== TUBB4A – Tubulin beta chain, Canis lupus ==

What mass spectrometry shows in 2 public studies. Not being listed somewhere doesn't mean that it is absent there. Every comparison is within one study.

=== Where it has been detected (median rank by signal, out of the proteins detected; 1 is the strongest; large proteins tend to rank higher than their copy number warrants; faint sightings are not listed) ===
  endothelial colony-forming cells  no. 100 of 7200 (1 study)

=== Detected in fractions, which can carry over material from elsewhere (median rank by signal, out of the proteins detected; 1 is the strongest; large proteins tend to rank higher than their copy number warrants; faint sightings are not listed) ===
  jejunum, mucus  no. 58 of 3500 (1 study)
  distal colon, mucus  no. 82 of 3600 (1 study)
  duodenum, mucus  no. 98 of 3300 (1 study)
  proximal colon, mucus  no. 98 of 3200 (1 study)
  ileum, mucus  no. 120 of 3100 (1 study)
  cecum, mucus  no. 430 of 2700 (1 study)